Title: Proteome of wild-type baker's yeast adapted to 1 M sodium chloride (1 to 587 of 4114)

Saccharomyces cerevisiae with wild-type RPH1 was cultured in minimal medium with 1 M NaCl for two to three doublings to capture the chronic, adapted phase of salt stress. These cells, labelled with heavy or light arginine and lysine, were the reference for comparison with phosphosite mutants of the H3K36 demethylase Rph1p. Whole-cell protein extracts were digested with trypsin and fractionated by strong cation exchange before mass spectrometry.

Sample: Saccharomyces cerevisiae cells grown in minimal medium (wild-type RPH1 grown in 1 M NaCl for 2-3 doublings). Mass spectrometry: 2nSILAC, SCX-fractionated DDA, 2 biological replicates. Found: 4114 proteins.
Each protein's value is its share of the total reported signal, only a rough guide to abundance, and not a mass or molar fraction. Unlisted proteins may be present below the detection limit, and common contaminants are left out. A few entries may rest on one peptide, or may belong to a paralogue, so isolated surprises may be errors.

TDH3: 5.5%; PDC1: 5.3%; TEF1: 3.1%; HSP12: 2.9%; ENO2: 2.5%; PGK1: 2.2%; CDC19: 1.8%; FBA1: 1.6%; SSA1: 1.3%; GPM1: 1.3%; EFT1: 0.95%; RPL2A: 0.92%; RPL3: 0.92%; RPL8B: 0.9%; CPR1: 0.88%; RPS0B: 0.84%; ADH1: 0.83%; RPS14A: 0.74%; GPP1: 0.71%; HSC82: 0.7%; RPL43A: 0.61%; RPS9B: 0.59%; SSE1: 0.58%; YEF3: 0.58%; RPL7A: 0.57%; RPS4A: 0.54%; RPS19A: 0.52%.
RPL1A: 0.5%; RPL31A: 0.5%; RPS1B: 0.48%; ALD6: 0.48%; AHP1: 0.47%; RPS11A: 0.46%; UGP1: 0.45%; PGI1: 0.41%; RPL18A: 0.41%; PMA1: 0.4%; SSB1: 0.4%; RPS6A: 0.4%; RPL27A: 0.4%; RPS7A: 0.39%; STM1: 0.39%; VMA1: 0.38%; SAH1: 0.38%; RPL26B: 0.37%; FAS2: 0.36%; ACT1: 0.36%; TY1A-LR4: 0.36%; MET6: 0.36%; RPS5: 0.36%; TIF1: 0.35%; RPL32: 0.35%; RPS25B: 0.34%; RPL35A: 0.34%.
ENO1: 0.32%; RPL28: 0.32%; DPS1: 0.31%; SOD1: 0.31%; RPL10: 0.31%; RPS16A: 0.31%; RPS10A: 0.31%; RPS3: 0.3%; HBT1: 0.29%; RPS24A: 0.29%; HXK1: 0.29%; RPL20A: 0.28%; FAS1: 0.27%; RPL17B: 0.27%; YHR020W: 0.27%; TKL1: 0.27%; PFK1: 0.26%; TPI1: 0.26%; SHM2: 0.26%; RPL13B: 0.25%; ACC1: 0.25%; PAB1: 0.25%; SSC1: 0.25%; HOM2: 0.24%; RPS20: 0.24%; CDC48: 0.24%; CTT1: 0.24%.
RPL4A: 0.24%; POR1: 0.23%; ILV5: 0.23%; RPP0: 0.23%; RPS26A: 0.23%; GLK1: 0.23%; RPL5: 0.23%; BFR1: 0.22%; CPA2: 0.22%; MBF1: 0.22%; RPS17A: 0.21%; PFK2: 0.21%; ATP1: 0.21%; LEU1: 0.21%; RPL37A: 0.2%; RPL33A: 0.2%; DAK1: 0.2%; SCP160: 0.2%; RPL19A: 0.2%; RPS21A: 0.19%; RPS29A: 0.19%; DPM1: 0.19%; VAS1: 0.19%; RPL25: 0.19%; BMH1: 0.18%; FAA1: 0.18%; HSP104: 0.18%.
LEU4: 0.18%; TSL1: 0.18%; ACS2: 0.18%; RPS18A: 0.18%; VMA2: 0.17%; RPL15A: 0.17%; OLA1: 0.17%; RPL21A: 0.17%; ILV3: 0.17%; ARC1: 0.17%; HXK2: 0.17%; RPS15: 0.16%; KRS1: 0.16%; ILV2: 0.16%; CDC60: 0.16%; GSP2: 0.16%; ACO1: 0.16%; GND1: 0.16%; ARG4: 0.16%; RPS2: 0.16%; RPL9A: 0.15%; PSA1: 0.15%; ASN2: 0.15%; TPM1: 0.15%; ARO4: 0.15%; GAS1: 0.15%; GRE2: 0.15%.
ADK1: 0.15%; SEC53: 0.15%; GRS1: 0.15%; GPD1: 0.15%; ILS1: 0.15%; ARO8: 0.14%; ARO1: 0.14%; ALA1: 0.14%; TSA1: 0.14%; TPS2: 0.14%; HTA1: 0.14%; RPL36B: 0.14%; RPS8A: 0.13%; GDH1: 0.13%; OYE2: 0.13%; RPL40A: 0.13%; ZEO1: 0.13%; RPS29B: 0.13%; RPL12A: 0.13%; ADE6: 0.13%; GUS1: 0.13%; SES1: 0.12%; SSA2: 0.12%; TMA19: 0.12%; TIF3: 0.12%; SUB2: 0.12%; STI1: 0.12%.
ZUO1: 0.12%; RPS12: 0.12%; YDL124W: 0.12%; THS1: 0.12%; GUA1: 0.12%; PYC1: 0.12%; SAC6: 0.12%; RPL16B: 0.12%; YNL134C: 0.12%; RPS27B: 0.11%; WTM1: 0.11%; EFB1: 0.11%; ZWF1: 0.11%; ERG13: 0.11%; ABP1: 0.11%; RPS22A: 0.11%; RPL34B: 0.11%; RPS23A: 0.11%; TRP5: 0.11%; RPL6A: 0.11%; RPG1: 0.11%; ASC1: 0.11%; PDI1: 0.1%; HSP60: 0.1%; TEF4: 0.1%; CYS4: 0.1%; CAM1: 0.1%.
RPS28A: 0.1%; APE3: 0.099%; VMA10: 0.098%; TPS1: 0.098%; HYP2: 0.097%; PIL1: 0.096%; SAM1: 0.096%; LPD1: 0.095%; GLY1: 0.093%; RPL11A: 0.091%; HRI1: 0.091%; PDA1: 0.091%; RPL14B: 0.09%; GLT1: 0.09%; RPL42A: 0.089%; RPL8A: 0.088%; ERG10: 0.087%; YDJ1: 0.087%; KAR2: 0.087%; GLN4: 0.085%; DED1: 0.084%; RPS31: 0.084%; SPT16: 0.082%; IMD3: 0.081%; LYS20: 0.08%; ATP2: 0.08%; IPP1: 0.08%.
GCD11: 0.079%; SGT2: 0.079%; UBA1: 0.079%; PRO2: 0.079%; RPL23A: 0.078%; PYP1: 0.078%; RPL24A: 0.077%; GRE3: 0.077%; SSZ1: 0.076%; ALD3: 0.076%; CHC1: 0.075%; DDR48: 0.075%; SRV2: 0.073%; ALD4: 0.072%; HTB2: 0.071%; RPL29: 0.07%; PMI40: 0.069%; RPL6B: 0.069%; PET9: 0.069%; MAP1: 0.069%; GRX2: 0.068%; LSP1: 0.068%; RPS13: 0.068%; ADE3: 0.067%; TAL1: 0.066%; MRH1: 0.066%; RTN2: 0.066%.
PGM2: 0.066%; ABF2: 0.065%; MIS1: 0.064%; HIS4: 0.064%; AAT2: 0.064%; ILV1: 0.064%; ARI1: 0.063%; ARO3: 0.063%; EGD1: 0.062%; CDC33: 0.062%; RTN1: 0.062%; HOM3: 0.061%; PMT2: 0.061%; WRS1: 0.061%; XRN1: 0.061%; TRP2: 0.061%; RPS30A: 0.061%; ARG1: 0.06%; TY1B-PR3: 0.06%; EIS1: 0.06%; SER3: 0.06%; CDC10: 0.06%; TDH1: 0.059%; NEW1: 0.059%; FKS1: 0.059%; ADO1: 0.058%; HOM6: 0.058%.
YMR099C: 0.058%; FUN12: 0.058%; CLU1: 0.058%; TIF34: 0.057%; ARP2: 0.057%; RSP5: 0.057%; HHF1: 0.057%; URA2: 0.057%; BCY1: 0.057%; GLN1: 0.057%; NSR1: 0.056%; PBI2: 0.056%; GFA1: 0.055%; KES1: 0.054%; NUM1: 0.054%; DED81: 0.054%; FRS1: 0.053%; KGD1: 0.053%; APA1: 0.052%; ARB1: 0.052%; FRS2: 0.052%; GLR1: 0.052%; DCS1: 0.052%; THR4: 0.052%; BAT1: 0.051%; TOM70: 0.05%; YNL247W: 0.05%.
IDP1: 0.05%; MCR1: 0.05%; TY1B-OR: 0.05%; YOP1: 0.05%; CAR2: 0.049%; YRB1: 0.048%; CBF5: 0.048%; HTS1: 0.047%; FAA4: 0.047%; SEC23: 0.047%; NOP1: 0.046%; DHH1: 0.046%; RPA190: 0.045%; SUP35: 0.045%; AIM21: 0.045%; YLR179C: 0.045%; TY1B-LR3: 0.045%; YDR341C: 0.045%; SEC31: 0.045%; SIS1: 0.044%; BBC1: 0.044%; ASN1: 0.044%; RLI1: 0.044%; RNR1: 0.044%; CPR6: 0.044%; SOD2: 0.043%; CRN1: 0.043%.
APE1: 0.043%; YGR130C: 0.043%; VPS1: 0.042%; LYS2: 0.042%; QCR6: 0.042%; RPL38: 0.042%; RPB2: 0.041%; TIF4631: 0.041%; RRP5: 0.04%; URA7: 0.04%; EDE1: 0.04%; RNR2: 0.039%; HIS1: 0.039%; DLD3: 0.039%; DUG1: 0.039%; COP1: 0.039%; ERG6: 0.039%; ARO2: 0.039%; FPR3: 0.039%; TCP1: 0.039%; HSP31: 0.038%; HCR1: 0.038%; TYS1: 0.038%; LIA1: 0.038%; TRX2: 0.038%; SEC13: 0.038%; ARF1: 0.038%.
UGA1: 0.038%; NQM1: 0.037%; PRE10: 0.037%; NSP1: 0.037%; SPF1: 0.037%; GDI1: 0.037%; CCT3: 0.037%; CYS3: 0.037%; RPO21: 0.037%; SSE2: 0.037%; GIS2: 0.036%; GCN1: 0.036%; ATP5: 0.036%; RPL30: 0.036%; LAT1: 0.035%; HEM15: 0.035%; DLD1: 0.035%; YMR295C: 0.035%; CCT2: 0.035%; GVP36: 0.035%; COR1: 0.034%; GSY2: 0.034%; HXT7: 0.034%; RPL21B: 0.034%; HSP42: 0.034%; YMR315W: 0.034%; NCP1: 0.033%.
OM45: 0.033%; GPH1: 0.033%; TRP3: 0.033%; NOP10: 0.032%; PYC2: 0.032%; PNC1: 0.032%; OSH2: 0.032%; RPT3: 0.032%; MES1: 0.032%; NTH1: 0.032%; GPP2: 0.032%; NPL3: 0.031%; YRA1: 0.031%; HSP78: 0.031%; RPT1: 0.031%; SBP1: 0.031%; YMR196W: 0.031%; DEF1: 0.031%; RBL2: 0.031%; ARA1: 0.031%; VMA8: 0.03%; TY1A-DR3: 0.03%; TDH2: 0.03%; TUB1: 0.03%; YMR226C: 0.03%; VMA13: 0.03%; CDC12: 0.03%.
PUT2: 0.03%; TUP1: 0.03%; FUR1: 0.03%; SHP1: 0.03%; MDJ1: 0.029%; SEC24: 0.029%; CCT8: 0.029%; RPN1: 0.029%; MYO5: 0.029%; GLC7: 0.029%; STF2: 0.029%; RVB2: 0.029%; EGD2: 0.029%; TIF5: 0.029%; LSC1: 0.028%; SPT6: 0.028%; GCV3: 0.028%; FRD1: 0.028%; SHM1: 0.028%; RET2: 0.028%; GLO3: 0.028%; TKL2: 0.028%; GCS1: 0.028%; NCL1: 0.028%; NOP7: 0.028%; RAS2: 0.028%; GCN20: 0.028%.
ILV6: 0.028%; CLC1: 0.027%; ADE16: 0.027%; PRX1: 0.027%; PDX1: 0.027%; VIP1: 0.027%; GPD2: 0.027%; RPN2: 0.027%; SPE3: 0.027%; TUF1: 0.027%; RPS7B: 0.027%; HSP82: 0.027%; MRP8: 0.027%; CPS1: 0.027%; RPP2B: 0.026%; SEC14: 0.026%; AIM17: 0.026%; TRR1: 0.026%; OLE1: 0.026%; APE2: 0.026%; CUB1: 0.026%; ARG5,6: 0.026%; NOP58: 0.026%; YCP4: 0.026%; ADE13: 0.025%; GAD1: 0.025%; TPA1: 0.025%.
SEC21: 0.025%; TCB3: 0.025%; NCE102: 0.025%; VTC4: 0.025%; RTC3: 0.025%; ECM33: 0.025%; RPL26A: 0.025%; SEC16: 0.025%; PRT1: 0.025%; SER1: 0.025%; YNK1: 0.024%; FUM1: 0.024%; PHO88: 0.024%; PDR5: 0.024%; TUB2: 0.024%; AIP1: 0.024%; VPH1: 0.024%; SCJ1: 0.024%; CIT1: 0.024%; HSP26: 0.024%; HMF1: 0.024%; GAS5: 0.024%; NDE1: 0.024%; RPA135: 0.024%; PTK2: 0.024%; SPC110: 0.023%; TMA7: 0.023%.
LTP1: 0.023%; NCE103: 0.023%; ADH6: 0.023%; SEC27: 0.023%; ADH2: 0.023%; LAP2: 0.023%; SEC26: 0.023%; NET1: 0.023%; MDH1: 0.023%; NOP56: 0.023%; MSC1: 0.023%; IDI1: 0.023%; PTC2: 0.023%; YHB1: 0.023%; SAC1: 0.023%; FUN30: 0.023%; DBP2: 0.022%; GUK1: 0.022%; YGR054W: 0.022%; NAM7: 0.022%; CCT4: 0.022%; VPS13: 0.022%; TFS1: 0.022%; NAT1: 0.022%; CDS1: 0.022%; ERG20: 0.022%; MGE1: 0.022%.
RPL39: 0.022%; GNP1: 0.022%; SAM2: 0.022%; DBP5: 0.022%; RPS1A: 0.022%; RPL16A: 0.022%; CCT6: 0.022%; RPC40: 0.022%; NAB3: 0.021%; ABF1: 0.021%; RPT4: 0.021%; DYS1: 0.021%; YFR006W: 0.021%; PAA1: 0.021%; PRE9: 0.021%; GOR1: 0.021%; ADH3: 0.02%; TPS3: 0.02%; PUS1: 0.02%; PEP4: 0.02%; LYS12: 0.02%; YSA1: 0.02%; CCP1: 0.02%; CCT5: 0.02%; SRP1: 0.02%; FPR1: 0.02%; RIB3: 0.02%.
ACO2: 0.02%; CPR5: 0.02%; RDL1: 0.02%; NIT3: 0.02%; TRM8: 0.02%; EMI2: 0.02%; IDH2: 0.019%; HIS5: 0.019%; GGA2: 0.019%; REB1: 0.019%; MAE1: 0.019%; SPA2: 0.019%; CDC53: 0.019%; BDH1: 0.019%; KRE33: 0.019%; PHO8: 0.019%; ZRC1: 0.019%; PRE1: 0.019%; MRI1: 0.019%; ERG1: 0.019%; CHO1: 0.019%; RNR4: 0.019%; PIM1: 0.019%; RPN10: 0.019%; SEC63: 0.019%; TSA2: 0.019%; RVS167: 0.018%.
PRE6: 0.018%; ARG7: 0.018%; TY1B-NL1: 0.018%; SDH1: 0.018%; RIM1: 0.018%; LSB3: 0.018%; CDC11: 0.018%; PMT1: 0.018%; PBP1: 0.018%; ARC35: 0.018%; MLP1: 0.018%; GCY1: 0.018%; ARO9: 0.018%; SFA1: 0.018%; NOG1: 0.018%; SCL1: 0.018%; NIF3: 0.018%; NUP159: 0.018%; APE4: 0.018%; CPR3: 0.018%.

The most abundant proteins are glycolytic enzymes, elongation factors, Hsp70 and Hsp90 chaperones and ribosomal proteins. The osmotic-stress protein HSP12 ranks near the top, and GPP1, which dephosphorylates glycerol-3-phosphate to make the compatible solute glycerol, and the peroxiredoxin AHP1 are also prominent.